AABR07061001.1 – Ig-like domain-containing protein in Rattus norvegicus

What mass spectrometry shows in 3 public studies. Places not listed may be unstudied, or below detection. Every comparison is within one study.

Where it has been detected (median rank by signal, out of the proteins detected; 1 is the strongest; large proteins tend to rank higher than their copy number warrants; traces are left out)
- cerebrospinal fluid | #200 of 480 (1 study)
- lung | #2800 of 5100 (1 study)
- prostate | #2500 of 3900 (1 study)